== Metabolites in feces of healthy domestic shorthair cats before antibiotic treatment ==

Naturally voided feces were collected from healthy adult research cats fed one commercial dry diet, during a baseline week before a course of oral clindamycin. Feces from three consecutive days were pooled for each cat, lyophilized and profiled by untargeted gas chromatography time-of-flight mass spectrometry. These cats were later given clindamycin with a placebo.

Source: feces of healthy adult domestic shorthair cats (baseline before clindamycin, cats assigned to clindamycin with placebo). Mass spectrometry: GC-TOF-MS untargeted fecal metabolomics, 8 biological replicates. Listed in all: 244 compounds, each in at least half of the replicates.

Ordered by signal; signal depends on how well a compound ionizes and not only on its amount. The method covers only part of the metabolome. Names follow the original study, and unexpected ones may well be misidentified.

Xylose
Stearic acid
Alanine
Glucose
Putrescine
Succinic acid
alpha-Tocopherol
5-Aminovaleric acid
beta-Sitosterol
Leucine
Valine
Fucose
Pyroglutamic acid
Tryptophan
Isoleucine
Proline
Lactic acid
Tyramine
Cholesterol
Tyrosine
Ribose
Galactose
Maltose
Lyxose
Palmitic acid
Cholic acid
3-(3-Hydroxyphenyl)propionic acid
Phenylalanine
Indole-3-lactic acid
Isomaltose
Glutamic acid
3-(4-Hydroxyphenyl)propionic acid
Lysine
Threonine
Cellobiose
Uracil
Glycerol
Glycine
Serine
Oleic acid
N-Acetylgalactosamine
Tocopherol acetate
6-Deoxyglucose
Ethanolamine
Methionine
Ornithine
Adenine
Nicotinic acid
Pentadecanoic acid
Hypoxanthine
4-Hydroxyphenylacetic acid
N-Methylalanine
myo-Inositol
Urea
Glycerol 3-galactoside
Isopentadecanoic acid
Mannose
3,4-Dihydroxyhydrocinnamic acid
MG 18:1
Linoleic acid
Sarcosine
N-Acetylmannosamine
N-Acetylaspartic acid
Pelargonic acid
1,2-Anhydro-myo-inositol
Piperidone
Erythritol
Ala-Ala
Indole-3-acetic acid
Galacturonic acid
Linolenic acid
Arachidic acid
Thymine
2-Hydroxybutyric acid
Fructose
Heptadecanoic acid
Hydrocinnamic acid
3-Hydroxybutyric acid
Gamma-tocopherol
Guanine
Phenylacetic acid
MG 16:0
2-Hydroxyhexanoic acid
Sorbitol
trans-4-Hydroxyproline
Xanthine
Sphingosine
Norvaline
Gentiobiose
Methionine sulfoxide
Behenic acid
Glyceric acid
Creatinine
Pinitol
Pyruvic acid
Xylulose
Gly-Pro
4-Hydroxybenzoic acid
2,3-Butanediol
N-Acetylputrescine
Arachidonic acid
Lyxitol
Sophorose
Melibiose
Batyl alcohol
4-Methyl-5-thiazoleethanol
Ribitol
3-Phenyllactic acid
2-Methylglyceric acid
Pseudouridine
Citrulline
Ferulic acid
delta-Tocopherol
Caffeic acid
Galactinol
Benzoic acid
Phosphate
1,5-Anhydroglucitol
Oleamide
N-Acetylhexosamine
2-Deoxyerythritol
3,4-Dihydroxybenzoic acid
Lactose
Glycolic acid
3-Hydroxypropionic acid
Threitol
Histidine
Cytosine
3-Hydroxyphenylacetic acid
Phytosphingosine
Nonadecanoic acid
beta-Alanine
Deoxycholic acid
Sinapic acid
Diglycerol
Deoxyguanosine
Xylitol
4-Hydroxyphenyllactic acid
3,6-Anhydrogalactose
Cysteine
Norleucine
UDP-glucuronic acid
Pantothenic acid
Thymidine
4-Aminobutyric acid
Lignoceric acid
Myristic acid
Acetophenone
Chenodeoxycholic acid
3-Aminoisobutyric acid
3-Hydroxypalmitic acid
2-Ketoisocaproic acid
Uridine
Homoserine
Hexitol
Phenylethylamine
4-Hydroxybutyric acid
Aminomalonic acid
Fumaric acid
Glucoheptulose
Glutamine
Maltitol
Dihydrocholesterol
N-Acetylornithine
Shikimic acid
MG 18:0
2,4-Diaminobutyric acid
Pipecolic acid
Glycerol 3-phosphate
Chimyl alcohol
2-Hydroxyglutaric acid
Vanillic acid
1,3-Propanediol
Mannosylglycerate
Asparagine
Palatinitol
Docosahexaenoic acid
Taurine
2-Pyrrolidinone
2-Hydroxyvaleric acid
Glucose 1-phosphate
Squalene
Adipic acid
Orotic acid
6-Hydroxynicotinic acid
Isothreonic acid
Caprylic acid
2-Deoxytetronic acid
Palmitoleic acid
Parabanic acid
Lanosterol
Maltotriose
Gondoic acid
Tyrosol
2,8-Dihydroxyquinoline
Octadecanol
O-Acetylserine
Galactonic acid
cis-Sinapic acid
Adenosine
1-Methyladenosine
3,4-Dihydroxyphenylacetic acid
Cystine
Dihydrouracil
Maltotriitol
Hexacosanoic acid
Malic acid
Xylonic acid
1-Hexadecanol
Uric acid
beta-Tocopherol
Ribonic acid
Capric acid
Ketohexose
Tagatose
Allantoic acid
Guanosine
Levoglucosan
Glutaric acid
1-Kestose
Daidzein
Raffinose
Sucrose
2,5-Dihydroxypyrazine
Threonic acid
Urocanic acid
Pentitol
Inositol 4-phosphate
2-Oxoglutaric acid
Phosphoethanolamine
N-Acetylglutamic acid
Lactamide
MG 14:0
Erythrose
3-Hydroxy-3-methylglutaric acid
4-Hydroxyhippuric acid
Inosine
Malonic acid
2,3-Dihydroxybutanoic acid
Melezitose
Citric acid
3-Aminoglutaric acid
Homovanillic acid
Gluconic acid

Amino acids, simple sugars such as xylose and glucose, and saturated fatty acids dominate the list, together with microbial fermentation products such as putrescine, 5-aminovaleric acid, succinic acid and lactic acid. Diet-derived compounds such as beta-sitosterol and alpha-tocopherol rank high. The primary bile acid cholic acid ranks well above the secondary bile acid deoxycholic acid. Peak heights differ in detector response between compounds, so the ranking is only a rough guide to amounts.